== Protein abundance in human SKBR3 breast cancer cells grown in complete medium (rows 1–249 of 5733) ==

SKBR3 is a human breast adenocarcinoma cell line that overexpresses HER2. Here it was grown for 24 h in defined DMEM-based medium with the standard cysteine level and lysed whole for label-free data-independent proteomics. These cells are the cysteine-replete reference in a comparison of cysteine-dependent protein turnover across cell lines.

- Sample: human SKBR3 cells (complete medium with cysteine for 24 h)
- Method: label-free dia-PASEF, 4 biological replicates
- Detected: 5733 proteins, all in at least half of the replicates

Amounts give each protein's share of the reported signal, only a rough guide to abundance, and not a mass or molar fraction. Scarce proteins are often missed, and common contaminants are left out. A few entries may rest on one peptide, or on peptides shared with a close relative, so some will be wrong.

1. KRT8 [P05787]: 1.5%
2. PPIA [P62937]: 1.4%
3. KRT19 [P08727]: 1.3%
4. H1-4 [P10412]: 1.1%
5. RPS27A [P62979]: 0.94%
6. TXN [P10599]: 0.89%
7. H2BC12/H2BC12L/H2BC5/… [O60814]: 0.82%
8. KRT18 [P05783]: 0.77%
9. H1-5 [P16401]: 0.74%
10. PTMA [P06454]: 0.69%
11. KRT7 [P08729]: 0.69%
12. CALM1/CALM2/CALM3 [P0DP23]: 0.65%
13. PRDX1 [Q06830]: 0.63%
14. CFL1 [P23528]: 0.62%
15. H2AC21 [Q8IUE6]: 0.61%
16. MIF [P14174]: 0.61%
17. S100A6 [P06703]: 0.6%
18. HSPE1 [P61604]: 0.59%
19. GAPDH [P04406]: 0.58%
20. HNRNPA2B1 [P22626]: 0.57%
21. HSPB1 [P04792]: 0.54%
22. RPLP2 [P05387]: 0.54%
23. ACTB [P60709]: 0.54%
24. S100A4 [P26447]: 0.51%
25. AHNAK [Q09666]: 0.48%
26. P4HB [P07237]: 0.47%
27. TPI1 [P60174]: 0.46%
28. TPD52 [P55327]: 0.43%
29. TMSB10 [P63313]: 0.42%
30. YWHAE [P62258]: 0.42%
31. PFN1 [P07737]: 0.42%
32. EEF1D [P29692]: 0.42%
33. HNRNPC [P07910]: 0.41%
34. MYL6 [P60660]: 0.4%
35. TAGLN2 [P37802]: 0.39%
36. SOD1 [P00441]: 0.38%
37. LMNA [P02545]: 0.37%
38. ALDOA [P04075]: 0.35%
39. NPM1 [P06748]: 0.35%
40. DBI [P07108]: 0.35%
41. S100A11 [P31949]: 0.35%
42. TPM4 [P67936]: 0.34%
43. ENO1 [P06733]: 0.33%
44. HNRNPA3 [P51991]: 0.33%
45. TPM3 [P06753]: 0.33%
46. H4C1 [P62805]: 0.32%
47. SET [Q01105]: 0.32%
48. HNRNPK [P61978]: 0.32%
49. NCL [P19338]: 0.32%
50. S100A14 [Q9HCY8]: 0.31%
51. PARK7 [Q99497]: 0.31%
52. EIF5A [P63241]: 0.31%
53. TUBA4A [P68366]: 0.31%
54. RPS21 [P63220]: 0.3%
55. S100P [P25815]: 0.3%
56. HSPA5 [P11021]: 0.3%
57. HSPA8 [P11142]: 0.29%
58. HNRNPA1 [P09651]: 0.28%
59. H2AZ1/H2AZ2 [P0C0S5]: 0.28%
60. TUBB [P07437]: 0.27%
61. PTGES3 [Q15185]: 0.27%
62. EEF1B2 [P24534]: 0.27%
63. FKBP1A [P62942]: 0.26%
64. SRSF3 [P84103]: 0.26%
65. C1QBP [Q07021]: 0.26%
66. HSP90AA1 [P07900]: 0.26%
67. BANF1 [O75531]: 0.26%
68. HSP90AB1 [P08238]: 0.26%
69. TUBA1C [Q9BQE3]: 0.25%
70. MRPL12 [P52815]: 0.25%
71. MYL12B/MYL12A [O14950]: 0.25%
72. PSAP [P07602]: 0.25%
73. CBX3 [Q13185]: 0.25%
74. PRDX5 [P30044]: 0.24%
75. ATOX1 [O00244]: 0.24%
76. H2AC20/H2AC18/H2AC4/… [Q16777]: 0.24%
77. STIP1 [P31948]: 0.24%
78. HSP90B1 [P14625]: 0.24%
79. RPS12 [P25398]: 0.24%
80. TRAP1 [Q12931]: 0.24%
81. ADIRF [Q15847]: 0.23%
82. SUMO3 [P55854]: 0.23%
83. FAU [P62861]: 0.23%
84. H1-3 [P16402]: 0.22%
85. FUS [P35637]: 0.22%
86. EEF1A2 [Q05639]: 0.22%
87. HMGB1 [P09429]: 0.21%
88. RPS28 [P62857]: 0.21%
89. H3-7 [Q5TEC6]: 0.21%
90. HNRNPD [Q14103]: 0.21%
91. PDIA3 [P30101]: 0.21%
92. NHERF1 [O14745]: 0.21%
93. HNRNPDL [O14979]: 0.2%
94. ERH [P84090]: 0.2%
95. PPA1 [Q15181]: 0.2%
96. NASP [P49321]: 0.2%
97. RPL4 [P36578]: 0.2%
98. TRIM28 [Q13263]: 0.19%
99. CRIP2 [P52943]: 0.19%
100. CALU [O43852]: 0.19%
101. TUBB4B [P68371]: 0.19%
102. HDGF [P51858]: 0.19%
103. CANX [P27824]: 0.19%
104. EEF1A1 [P68104]: 0.19%
105. TUBB6 [Q9BUF5]: 0.19%
106. PKM [P14618]: 0.19%
107. EIF4H [Q15056]: 0.18%
108. EIF1B [O60739]: 0.18%
109. YBX1 [P67809]: 0.18%
110. YWHAZ [P63104]: 0.18%
111. HNRNPF [P52597]: 0.18%
112. FASN [P49327]: 0.18%
113. STMN1 [P16949]: 0.18%
114. EZR [P15311]: 0.18%
115. HSPD1 [P10809]: 0.18%
116. CALR [P27797]: 0.18%
117. HSP90AB4P [Q58FF6]: 0.18%
118. MYH9 [P35579]: 0.18%
119. BCAS1 [O75363]: 0.17%
120. DSTN [P60981]: 0.17%
121. CSRP1 [P21291]: 0.17%
122. ANP32A [P39687]: 0.17%
123. RAD23B [P54727]: 0.17%
124. NME1 [P15531]: 0.16%
125. CTSD [P07339]: 0.16%
126. YWHAB [P31946]: 0.16%
127. COX5B [P10606]: 0.16%
128. RPS6 [P62753]: 0.16%
129. G3BP1 [Q13283]: 0.16%
130. RPL23A [P62750]: 0.16%
131. BOLA2 [Q9H3K6]: 0.16%
132. LDHA [P00338]: 0.15%
133. HSPA9 [P38646]: 0.15%
134. CCT3 [P49368]: 0.15%
135. PRKCSH [P14314]: 0.15%
136. NACA [E9PAV3]: 0.15%
137. HNRNPM [P52272]: 0.15%
138. RPS10 [P46783]: 0.15%
139. TXNDC17 [Q9BRA2]: 0.14%
140. RANBP1 [P43487]: 0.14%
141. HNRNPU [Q00839]: 0.14%
142. PDAP1 [Q13442]: 0.14%
143. SRSF1 [Q07955]: 0.14%
144. MDH2 [P40926]: 0.13%
145. HNRNPAB [Q99729]: 0.13%
146. S100A13 [Q99584]: 0.13%
147. TMPO [P42166]: 0.13%
148. MIEN1 [Q9BRT3]: 0.13%
149. RPS14 [P62263]: 0.13%
150. EIF1 [P41567]: 0.13%
151. EEF2 [P13639]: 0.13%
152. PRDX2 [P32119]: 0.13%
153. EWSR1 [Q01844]: 0.13%
154. ATP5F1D [P30049]: 0.12%
155. EIF6 [P56537]: 0.12%
156. YWHAG [P61981]: 0.12%
157. CNPY2 [Q9Y2B0]: 0.12%
158. RPS19 [P39019]: 0.12%
159. TSTD1 [Q8NFU3]: 0.12%
160. MTPN [P58546]: 0.12%
161. S100A16 [Q96FQ6]: 0.12%
162. LMNB1 [P20700]: 0.12%
163. RPL29 [P47914]: 0.12%
164. CNOT4 [O95628]: 0.11%
165. PEBP1 [P30086]: 0.11%
166. PLEC [Q15149]: 0.11%
167. TXNDC5 [Q8NBS9]: 0.11%
168. SCP2 [P22307]: 0.11%
169. RPL19 [P84098]: 0.11%
170. CSTB [P04080]: 0.11%
171. SERBP1 [Q8NC51]: 0.11%
172. RPL31 [P62899]: 0.11%
173. MATR3 [P43243]: 0.11%
174. JPT2 [Q9H910]: 0.11%
175. RPL24 [P83731]: 0.11%
176. CMPK1 [P30085]: 0.11%
177. COX6B1 [P14854]: 0.1%
178. NAP1L4 [Q99733]: 0.1%
179. RPL17 [P18621]: 0.1%
180. ACTN4 [O43707]: 0.1%
181. SUMF2 [Q8NBJ7]: 0.1%
182. TPM1 [P09493]: 0.1%
183. HINT1 [P49773]: 0.1%
184. NAP1L1 [P55209]: 0.1%
185. COMT [P21964]: 0.1%
186. DHRS2 [Q13268]: 0.1%
187. MAL2 [Q969L2]: 0.1%
188. HMGA1 [P17096]: 0.1%
189. EPPK1 [P58107]: 0.099%
190. RPL34 [P49207]: 0.099%
191. ST13 [P50502]: 0.099%
192. PPA2 [Q9H2U2]: 0.099%
193. RPL7A [P62424]: 0.097%
194. TPD52L2 [O43399]: 0.096%
195. PPIF [P30405]: 0.096%
196. RPS8 [P62241]: 0.096%
197. RPS25 [P62851]: 0.095%
198. ALYREF [Q86V81]: 0.095%
199. RPLP1 [P05386]: 0.094%
200. SRSF6 [Q13247]: 0.094%
201. NDUFAB1 [O14561]: 0.094%
202. FKBP2 [P26885]: 0.093%
203. SRSF2 [Q01130]: 0.093%
204. RBMX [P38159]: 0.093%
205. H2BC26 [Q8N257]: 0.092%
206. CAPS [Q13938]: 0.092%
207. RBBP7 [Q16576]: 0.092%
208. CBX5 [P45973]: 0.091%
209. PCBP1 [Q15365]: 0.091%
210. PGRMC1 [O00264]: 0.09%
211. PDLIM1 [O00151]: 0.089%
212. FKBP3 [Q00688]: 0.089%
213. DDAH1 [O94760]: 0.089%
214. DDT [P30046]: 0.089%
215. EIF1AX [P47813]: 0.089%
216. RPL39/RPL39P5 [P62891]: 0.087%
217. RRBP1 [Q9P2E9]: 0.087%
218. PFDN6 [O15212]: 0.087%
219. UQCRH [P07919]: 0.087%
220. FUBP1 [Q96AE4]: 0.086%
221. LGALS1 [P09382]: 0.085%
222. PSME1 [Q06323]: 0.085%
223. UBQLN4 [Q9NRR5]: 0.085%
224. VAPB [O95292]: 0.085%
225. ACP1 [P24666]: 0.083%
226. PAICS [P22234]: 0.083%
227. G3BP2 [Q9UN86]: 0.082%
228. LASP1 [Q14847]: 0.082%
229. MYH14 [Q7Z406]: 0.082%
230. CTTN [Q14247]: 0.081%
231. ATP5PD [O75947]: 0.081%
232. POLD1 [P28340]: 0.081%
233. COX5A [P20674]: 0.08%
234. RBM3 [P98179]: 0.08%
235. LPCAT1 [Q8NF37]: 0.08%
236. PCBD1 [P61457]: 0.08%
237. TPT1 [P13693]: 0.079%
238. NEDD8 [Q15843]: 0.079%
239. LDHB [P07195]: 0.079%
240. CCT5 [P48643]: 0.078%
241. PDCD5 [O14737]: 0.078%
242. S100A9 [P06702]: 0.077%
243. RPL38 [P63173]: 0.077%
244. PGK1 [P00558]: 0.076%
245. MYL9 [P24844]: 0.076%
246. AAK1 [Q2M2I8]: 0.076%
247. H1-2 [P16403]: 0.075%
248. RPL36 [Q9Y3U8]: 0.075%
249. ARHGDIA [P52565]: 0.075%

Simple-epithelial keratins 8, 18, 19 and 7 rank among the most abundant proteins, as expected for a luminal carcinoma line. Several S100 proteins (S100A6, S100A4, S100A11, S100A14) and TPD52 are also prominent.